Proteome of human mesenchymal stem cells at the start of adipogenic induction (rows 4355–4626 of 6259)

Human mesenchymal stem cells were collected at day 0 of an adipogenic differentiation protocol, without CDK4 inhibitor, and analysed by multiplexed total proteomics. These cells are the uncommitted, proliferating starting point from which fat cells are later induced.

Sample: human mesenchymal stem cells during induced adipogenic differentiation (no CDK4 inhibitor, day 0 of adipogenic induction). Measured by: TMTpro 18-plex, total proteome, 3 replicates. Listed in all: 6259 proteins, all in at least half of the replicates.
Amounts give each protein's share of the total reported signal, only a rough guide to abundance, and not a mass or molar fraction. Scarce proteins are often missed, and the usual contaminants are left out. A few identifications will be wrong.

MBTPS1 Membrane-bound transcription factor site-1 protease — 39 ppm
ARL6IP4 ADP-ribosylation factor-like protein 6-interacting protein 4 — 39 ppm
AHI1 Jouberin — 39 ppm
SMAD4 Mothers against decapentaplegic homolog 4 — 39 ppm
RBSN Rabenosyn-5 — 39 ppm
TRIM24 Transcription intermediary factor 1-alpha — 39 ppm
APIP Methylthioribulose-1-phosphate dehydratase — 39 ppm
COX7C Cytochrome c oxidase subunit 7C, mitochondrial — 39 ppm
SLC33A1 Acetyl-coenzyme A transporter 1 — 39 ppm
IBTK Inhibitor of Bruton tyrosine kinase — 39 ppm
ANKRD40 Ankyrin repeat domain-containing protein 40 — 39 ppm
NUDCD2 NudC domain-containing protein 2 — 39 ppm
LRRCC1 Leucine-rich repeat and coiled-coil domain-containing protein 1 — 39 ppm
PIK3CA Phosphatidylinositol 4,5-bisphosphate 3-kinase catalytic subunit alpha isoform — 39 ppm
FLAD1 FAD synthase — 39 ppm
DPF2 Zinc finger protein ubi-d4 — 39 ppm
ARFIP2 Arfaptin-2 — 39 ppm
OASL 2'-5'-oligoadenylate synthase-like protein — 39 ppm
SHFL Shiftless antiviral inhibitor of ribosomal frameshifting protein — 39 ppm
LPCAT1 Lysophosphatidylcholine acyltransferase 1 — 39 ppm
FBXO4 F-box only protein 4 — 39 ppm
NFIA Nuclear factor 1 A-type — 39 ppm
SUSD2 Sushi domain-containing protein 2 — 39 ppm
USP11 Ubiquitin carboxyl-terminal hydrolase 11 — 39 ppm
PTEN Phosphatidylinositol 3,4,5-trisphosphate 3-phosphatase and dual-specificity protein phosphatase PTEN — 38 ppm
USP28 Ubiquitin carboxyl-terminal hydrolase 28 — 38 ppm
LRRC17 Leucine-rich repeat-containing protein 17 — 38 ppm
TANGO2 Transport and Golgi organization protein 2 homolog — 38 ppm
TSPO Translocator protein — 38 ppm
ITGA4 Integrin alpha-4 — 38 ppm
GDAP2 Ganglioside-induced differentiation-associated protein 2 — 38 ppm
PAM16 Mitochondrial import inner membrane translocase subunit TIM16 — 38 ppm
YY1 Transcriptional repressor protein YY1 — 38 ppm
AKT3 RAC-gamma serine/threonine-protein kinase — 38 ppm
INPP1 Inositol polyphosphate 1-phosphatase — 38 ppm
POLR3B DNA-directed RNA polymerase III subunit RPC2 — 38 ppm
USP33 Ubiquitin carboxyl-terminal hydrolase 33 — 38 ppm
SMPD4 Sphingomyelin phosphodiesterase 4 — 38 ppm
SLC12A7 Solute carrier family 12 member 7 — 38 ppm
SNRPD1 Small nuclear ribonucleoprotein Sm D1 — 38 ppm
VARS2 Valine--tRNA ligase, mitochondrial — 38 ppm
CCDC43 Coiled-coil domain-containing protein 43 — 38 ppm
SGO2 Shugoshin 2 — 38 ppm
RFC2 Replication factor C subunit 2 — 38 ppm
TMEM135 Transmembrane protein 135 — 38 ppm
CNST Consortin — 38 ppm
MRPL16 Large ribosomal subunit protein uL16m — 38 ppm
PTRHD1 Putative peptidyl-tRNA hydrolase PTRHD1 — 38 ppm
TBC1D20 TBC1 domain family member 20 — 38 ppm
SEPTIN8 Septin-8 — 38 ppm
KIF23 Kinesin-like protein KIF23 — 38 ppm
RIOX1 Ribosomal oxygenase 1 — 38 ppm
DENND4C DENN domain-containing protein 4C — 38 ppm
PAFAH2 Platelet-activating factor acetylhydrolase 2, cytoplasmic — 38 ppm
TRAF6 TNF receptor-associated factor 6 — 38 ppm
SERPINB7 Serpin B7 — 38 ppm
PPP1R8 Nuclear inhibitor of protein phosphatase 1 — 38 ppm
HMOX1 Heme oxygenase 1 — 38 ppm
BAP1 Ubiquitin carboxyl-terminal hydrolase BAP1 — 38 ppm
H1-2 Histone H1.2 — 38 ppm
ALG2 Alpha-1,3/1,6-mannosyltransferase ALG2 — 38 ppm
D2HGDH D-2-hydroxyglutarate dehydrogenase, mitochondrial — 38 ppm
CNOT7 CCR4-NOT transcription complex subunit 7 — 38 ppm
PTAR1 Protein prenyltransferase alpha subunit repeat-containing protein 1 — 38 ppm
EEFSEC Selenocysteine-specific elongation factor — 38 ppm
KANK1 KN motif and ankyrin repeat domain-containing protein 1 — 38 ppm
EPB41L5 Band 4.1-like protein 5 — 38 ppm
OSBPL10 Oxysterol-binding protein-related protein 10 — 38 ppm
RPRD1A Regulation of nuclear pre-mRNA domain-containing protein 1A — 38 ppm
MAP2 Microtubule-associated protein 2 — 38 ppm
PLXNB1 Plexin-B1 — 38 ppm
EDEM1 ER degradation-enhancing alpha-mannosidase-like protein 1 — 38 ppm
RERE Arginine-glutamic acid dipeptide repeats protein — 38 ppm
LEO1 RNA polymerase-associated protein LEO1 — 38 ppm
FGD1 FYVE, RhoGEF and PH domain-containing protein 1 — 38 ppm
CIAO2B Cytosolic iron-sulfur assembly component 2B — 38 ppm
KLC4 Kinesin light chain 4 — 38 ppm
TTC14 Tetratricopeptide repeat protein 14 — 37 ppm
STX6 Syntaxin-6 — 37 ppm
RBL2 Retinoblastoma-like protein 2 — 37 ppm
INTS2 Integrator complex subunit 2 — 37 ppm
ETFDH Electron transfer flavoprotein-ubiquinone oxidoreductase, mitochondrial — 37 ppm
KAT2A Histone acetyltransferase KAT2A — 37 ppm
SNX3 Sorting nexin-3 — 37 ppm
YTHDF1 YTH domain-containing family protein 1 — 37 ppm
UBE2D2 Ubiquitin-conjugating enzyme E2 D2 — 37 ppm
IFIT2 Interferon-induced protein with tetratricopeptide repeats 2 — 37 ppm
INPP5F Phosphatidylinositide phosphatase SAC2 — 37 ppm
C3 Complement C3 — 37 ppm
EXOSC5 Exosome complex component RRP46 — 37 ppm
SIKE1 Suppressor of IKBKE 1 — 37 ppm
SPON2 Spondin-2 — 37 ppm
POTEJ POTE ankyrin domain family member J — 37 ppm
SLC16A1 Monocarboxylate transporter 1 — 37 ppm
DIS3L DIS3-like exonuclease 1 — 37 ppm
NUBP1 Cytosolic Fe-S cluster assembly factor NUBP1 — 37 ppm
SPTB Spectrin beta chain, erythrocytic — 37 ppm
MAPRE2 Microtubule-associated protein RP/EB family member 2 — 37 ppm
LMBRD1 Lysosomal cobalamin transport escort protein LMBD1 — 37 ppm
LTBR Tumor necrosis factor receptor superfamily member 3 — 37 ppm
INO80 Chromatin-remodeling ATPase INO80 — 37 ppm
NUP58 Nucleoporin p58/p45 — 37 ppm
MRPL42 Large ribosomal subunit protein mL42 — 37 ppm
MORC3 MORC family CW-type zinc finger protein 3 — 37 ppm
SNX12 Sorting nexin-12 — 37 ppm
HSD17B11 Estradiol 17-beta-dehydrogenase 11 — 37 ppm
FIG4 Polyphosphoinositide phosphatase — 37 ppm
FBXW10 F-box/WD repeat-containing protein 10 — 37 ppm
TBC1D8 TBC1 domain family member 8 — 37 ppm
RMDN2 Regulator of microtubule dynamics protein 2 — 37 ppm
CCDC174 Coiled-coil domain-containing protein 174 — 37 ppm
STAMBPL1 AMSH-like protease — 37 ppm
BBS7 BBSome complex member BBS7 — 37 ppm
RHEB GTP-binding protein Rheb — 37 ppm
SUMF2 Inactive C-alpha-formylglycine-generating enzyme 2 — 37 ppm
TM9SF2 Transmembrane 9 superfamily member 2 — 37 ppm
KIAA1143 Uncharacterized protein KIAA1143 — 37 ppm
FCSK L-fucose kinase — 37 ppm
PAK4 Serine/threonine-protein kinase PAK 4 — 37 ppm
TMEM87A Transmembrane protein 87A — 37 ppm
ZCCHC8 Zinc finger CCHC domain-containing protein 8 — 37 ppm
PRAG1 Inactive tyrosine-protein kinase PRAG1 — 37 ppm
TUBB4A Tubulin beta-4A chain — 37 ppm
SAAL1 Protein SAAL1 — 37 ppm
TTC3 E3 ubiquitin-protein ligase TTC3 — 36 ppm
DPH7 Diphthine methyltransferase — 36 ppm
DNM3 Dynamin-3 — 36 ppm
LPAR1 Lysophosphatidic acid receptor 1 — 36 ppm
VPS37C Vacuolar protein sorting-associated protein 37C — 36 ppm
TRADD Tumor necrosis factor receptor type 1-associated DEATH domain protein — 36 ppm
ANP32E Acidic leucine-rich nuclear phosphoprotein 32 family member E — 36 ppm
CALCOCO1 Calcium-binding and coiled-coil domain-containing protein 1 — 36 ppm
NDE1 Nuclear distribution protein nudE homolog 1 — 36 ppm
ACSF2 Medium-chain acyl-CoA ligase ACSF2, mitochondrial — 36 ppm
KBTBD4 Kelch repeat and BTB domain-containing protein 4 — 36 ppm
ADAT2 tRNA-specific adenosine deaminase 2 — 36 ppm
UCK2 Uridine-cytidine kinase 2 — 36 ppm
GTF3C2 General transcription factor 3C polypeptide 2 — 36 ppm
MARK1 Serine/threonine-protein kinase MARK1 — 36 ppm
BEND3 BEN domain-containing protein 3 — 36 ppm
PTGR3 Prostaglandin reductase 3 — 36 ppm
TACC2 Transforming acidic coiled-coil-containing protein 2 — 36 ppm
CIC Protein capicua homolog — 36 ppm
YRDC Threonylcarbamoyl-AMP synthase — 36 ppm
DNASE2 Deoxyribonuclease-2-alpha — 36 ppm
PURA Transcriptional activator protein Pur-alpha — 36 ppm
MED16 Mediator of RNA polymerase II transcription subunit 16 — 36 ppm
ZZZ3 ZZ-type zinc finger-containing protein 3 — 36 ppm
NPC1 NPC intracellular cholesterol transporter 1 — 36 ppm
RPRD1B Regulation of nuclear pre-mRNA domain-containing protein 1B — 36 ppm
RACGAP1 Rac GTPase-activating protein 1 — 36 ppm
PIGG GPI ethanolamine phosphate transferase 2, catalytic subunit — 36 ppm
TCEAL8 Transcription elongation factor A protein-like 8 — 36 ppm
SDSL Serine dehydratase-like — 36 ppm
COPS5 COP9 signalosome complex subunit 5 — 36 ppm
ASPSCR1 Tether containing UBX domain for GLUT4 — 36 ppm
MPP1 55 kDa erythrocyte membrane protein — 36 ppm
CBLL1 E3 ubiquitin-protein ligase Hakai — 36 ppm
SSU72 RNA polymerase II subunit A C-terminal domain phosphatase SSU72 — 36 ppm
TAF7 Transcription initiation factor TFIID subunit 7 — 36 ppm
LZTR1 Leucine-zipper-like transcriptional regulator 1 — 36 ppm
UNC13B Protein unc-13 homolog B — 36 ppm
KIAA1671 Uncharacterized protein KIAA1671 — 36 ppm
USP3 Ubiquitin carboxyl-terminal hydrolase 3 — 36 ppm
PJA1 E3 ubiquitin-protein ligase Praja-1 — 36 ppm
AMOT Angiomotin — 36 ppm
COBLL1 Cordon-bleu protein-like 1 — 36 ppm
PGM2L1 Glucose 1,6-bisphosphate synthase — 36 ppm
FMN1 Formin-1 — 36 ppm
ITFG2 KICSTOR complex protein ITFG2 — 36 ppm
NCKAP5L Nck-associated protein 5-like — 36 ppm
ITPKA Inositol-trisphosphate 3-kinase A — 36 ppm
NSA2 Ribosome biogenesis protein NSA2 homolog — 36 ppm
TREX1 Three-prime repair exonuclease 1 — 36 ppm
PFDN1 Prefoldin subunit 1 — 36 ppm
STX17 Syntaxin-17 — 36 ppm
PDP1 [Pyruvate dehydrogenase [acetyl-transferring]]-phosphatase 1, mitochondrial — 36 ppm
COMMD5 COMM domain-containing protein 5 — 36 ppm
COMMD10 COMM domain-containing protein 10 — 36 ppm
DOP1A Protein DOP1A — 36 ppm
GPC6 Glypican-6 — 36 ppm
ANGPTL4 Angiopoietin-related protein 4 — 36 ppm
CEP44 Centrosomal protein of 44 kDa — 35 ppm
SCAI Protein SCAI — 35 ppm
MINDY3 Ubiquitin carboxyl-terminal hydrolase MINDY-3 — 35 ppm
MTUS2 Microtubule-associated tumor suppressor candidate 2 — 35 ppm
TTI1 TELO2-interacting protein 1 homolog — 35 ppm
TM2D3 TM2 domain-containing protein 3 — 35 ppm
DDB2 DNA damage-binding protein 2 — 35 ppm
TTC33 Tetratricopeptide repeat protein 33 — 35 ppm
BBX HMG box transcription factor BBX — 35 ppm
ARFRP1 ADP-ribosylation factor-related protein 1 — 35 ppm
STRBP Spermatid perinuclear RNA-binding protein — 35 ppm
C2CD2L Phospholipid transfer protein C2CD2L — 35 ppm
ADISSP Adipose-secreted signaling protein — 35 ppm
SELENBP1 Methanethiol oxidase — 35 ppm
KNTC1 Kinetochore-associated protein 1 — 35 ppm
BLOC1S5 Biogenesis of lysosome-related organelles complex 1 subunit 5 — 35 ppm
PARD3 Partitioning defective 3 homolog — 35 ppm
ADPRS ADP-ribosylhydrolase ARH3 — 35 ppm
CZIB CXXC motif containing zinc binding protein — 35 ppm
ACTR5 Actin-related protein 5 — 35 ppm
FARP2 FERM, ARHGEF and pleckstrin domain-containing protein 2 — 35 ppm
RPS27L Ribosomal protein eS27-like — 35 ppm
DCAF6 DDB1- and CUL4-associated factor 6 — 35 ppm
EIF2B5 Translation initiation factor eIF2B subunit epsilon — 35 ppm
SESN1 Sestrin-1 — 35 ppm
SCARF2 Scavenger receptor class F member 2 — 35 ppm
CRYAB Alpha-crystallin B chain — 35 ppm
TMCC3 Transmembrane and coiled-coil domain protein 3 — 35 ppm
AASDHPPT L-aminoadipate-semialdehyde dehydrogenase-phosphopantetheinyl transferase — 35 ppm
LAMTOR3 Ragulator complex protein LAMTOR3 — 35 ppm
SPAG5 Sperm-associated antigen 5 — 35 ppm
GATB Glutamyl-tRNA(Gln) amidotransferase subunit B, mitochondrial — 35 ppm
SF3B4 Splicing factor 3B subunit 4 — 35 ppm
RPS6KC1 Ribosomal protein S6 kinase delta-1 — 35 ppm
NSD1 Histone-lysine N-methyltransferase, H3 lysine-36 specific — 35 ppm
ANKRD54 Ankyrin repeat domain-containing protein 54 — 35 ppm
PPP1R11 E3 ubiquitin-protein ligase PPP1R11 — 35 ppm
ATP8B2 Phospholipid-transporting ATPase ID — 35 ppm
LDAH Lipid droplet-associated hydrolase — 35 ppm
LTV1 Protein LTV1 homolog — 35 ppm
RP2 Protein XRP2 — 35 ppm
ISCA1 Iron-sulfur cluster assembly 1 homolog, mitochondrial — 35 ppm
NHERF2 Na(+)/H(+) exchange regulatory cofactor NHE-RF2 — 35 ppm
UTP25 U3 small nucleolar RNA-associated protein 25 homolog — 35 ppm
RAB29 Ras-related protein Rab-7L1 — 35 ppm
LPCAT2 Lysophosphatidylcholine acyltransferase 2 — 35 ppm
MED13 Mediator of RNA polymerase II transcription subunit 13 — 35 ppm
STK38L Serine/threonine-protein kinase 38-like — 35 ppm
DPCD Protein DPCD — 35 ppm
MCFD2 Multiple coagulation factor deficiency protein 2 — 35 ppm
SREK1 Splicing regulatory glutamine/lysine-rich protein 1 — 35 ppm
UVSSA UV-stimulated scaffold protein A — 35 ppm
MYO18B Unconventional myosin-XVIIIb — 35 ppm
FLRT2 Leucine-rich repeat transmembrane protein FLRT2 — 34 ppm
PHYH Phytanoyl-CoA dioxygenase, peroxisomal — 34 ppm
UFD1 Ubiquitin recognition factor in ER-associated degradation protein 1 — 34 ppm
INPP4A Inositol polyphosphate-4-phosphatase type I A — 34 ppm
IFT52 Intraflagellar transport protein 52 homolog — 34 ppm
GLI3 Transcriptional activator GLI3 — 34 ppm
ELP2 Elongator complex protein 2 — 34 ppm
SCD Stearoyl-CoA desaturase — 34 ppm
POMK Protein O-mannose kinase — 34 ppm
METTL8 tRNA N(3)-cytidine methyltransferase METTL8, mitochondrial — 34 ppm
PLRG1 Pleiotropic regulator 1 — 34 ppm
RBBP7 Histone-binding protein RBBP7 — 34 ppm
KIAA0319L Dyslexia-associated protein KIAA0319-like protein — 34 ppm
PTGIS Prostacyclin synthase — 34 ppm
BSDC1 BSD domain-containing protein 1 — 34 ppm
CLIC2 Chloride intracellular channel protein 2 — 34 ppm
TRIM35 E3 ubiquitin-protein ligase TRIM35 — 34 ppm
RSBN1 Lysine-specific demethylase 9 — 34 ppm
EDEM2 ER degradation-enhancing alpha-mannosidase-like protein 2 — 34 ppm
NADSYN1 Glutamine-dependent NAD(+) synthetase — 34 ppm
SARS2 Serine--tRNA ligase, mitochondrial — 34 ppm
ZKSCAN1 Zinc finger protein with KRAB and SCAN domains 1 — 34 ppm
CAMK1 Calcium/calmodulin-dependent protein kinase type 1 — 34 ppm
BTBD1 BTB/POZ domain-containing protein 1 — 34 ppm
ZCCHC7 Zinc finger CCHC domain-containing protein 7 — 34 ppm
PMS2 Mismatch repair endonuclease PMS2 — 34 ppm
HDHD2 Haloacid dehalogenase-like hydrolase domain-containing protein 2 — 34 ppm
MSRB2 Methionine-R-sulfoxide reductase B2, mitochondrial — 34 ppm
LAGE3 EKC/KEOPS complex subunit LAGE3 — 34 ppm
MTIF3 Translation initiation factor IF-3, mitochondrial — 34 ppm
QSOX2 Sulfhydryl oxidase 2 — 34 ppm
GNB2 Guanine nucleotide-binding protein G(I)/G(S)/G(T) subunit beta-2 — 34 ppm
FABP4 Fatty acid-binding protein, adipocyte — 34 ppm
PCCA Propionyl-CoA carboxylase alpha chain, mitochondrial — 34 ppm
RAB5A Ras-related protein Rab-5A — 34 ppm
MRPL15 Large ribosomal subunit protein uL15m — 34 ppm
EXOSC1 Exosome complex component CSL4 — 34 ppm